Title: Gallus gallus MT-CO2 – Cytochrome c oxidase subunit 2 [P18944]

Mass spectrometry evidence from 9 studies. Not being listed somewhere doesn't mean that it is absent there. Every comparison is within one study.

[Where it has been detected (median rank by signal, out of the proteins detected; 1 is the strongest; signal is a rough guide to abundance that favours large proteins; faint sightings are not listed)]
- liver: rank 110 of 5300 (1 study)
- midbrain: rank 170 of 5800 (1 study)
- brain: rank 290 of 6300 (1 study)
- DT40 cells: rank 570 of 5100 (2 studies, 340 to 800)
- breast muscle: rank 210 of 400 (1 study)
- bursa of Fabricius (Gallus gallus with Reticuloendotheliosis virus): rank 2000 of 5600 (1 study)

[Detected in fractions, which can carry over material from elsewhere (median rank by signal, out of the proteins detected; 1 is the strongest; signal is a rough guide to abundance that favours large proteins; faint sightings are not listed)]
- pectoralis major muscle, sarcoplasmic reticulum: rank 68 of 1700 (1 study)

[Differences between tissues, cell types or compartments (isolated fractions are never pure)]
- migrasomes (trypsin) vs cell body — Gallus gallus embryo cells — 2.4× higher (n=2)